Title: Zea mays LOC103650892, 60S ribosomal protein L5-1 homolog a [A0A1D6N4X3]

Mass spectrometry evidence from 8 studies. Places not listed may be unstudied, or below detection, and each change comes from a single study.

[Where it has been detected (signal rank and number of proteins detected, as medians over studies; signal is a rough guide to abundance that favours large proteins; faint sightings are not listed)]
root [no. 290 of 1600 (4 studies, 120 to 580)]
leaf [no. 360 of 1500 (3 studies, 280 to 570)]
root (Zea mays with Herbaspirillum seropedicae) [no. 390 of 1000 (1 study)]
leaf (Zea mays with Bipolaris maydis) [no. 340 of 680 (1 study)]
embryo [no. 870 of 1700 (1 study)]

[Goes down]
water stress vs well-watered [leaves of drought-sensitive popcorn inbred line L61 (Zea mays var. everta)]: 3.4x (n=3)
PEG osmotic stress vs control in sensitive line [roots of popcorn maize seedlings of the osmotic-sensitive inbred line 1877-3]: 2.6x (n=3)